== Candida albicans Acyl carrier protein (ACP12) ==

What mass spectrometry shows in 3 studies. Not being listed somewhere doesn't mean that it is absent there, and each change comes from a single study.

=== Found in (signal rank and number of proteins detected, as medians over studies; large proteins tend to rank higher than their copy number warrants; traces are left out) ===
  cultured cells — #860 of 3800 (2 studies, 350 to 1400)

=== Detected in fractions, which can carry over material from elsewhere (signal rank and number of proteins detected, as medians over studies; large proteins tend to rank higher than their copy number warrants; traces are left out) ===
  cultured cells, mitochondria — #240 of 2000 (1 study)

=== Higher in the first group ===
  YNB-NAG vs YNB minimal medium [Candida albicans SC5314 cells]: 1.6× (n=4)

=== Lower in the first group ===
  gid4 deletion vs wild type, 15 min copper stress [Candida albicans cells]: 1.8× (n=3)
  15 min copper stress vs before copper, wild type [Candida albicans cells]: 1.9× (n=3)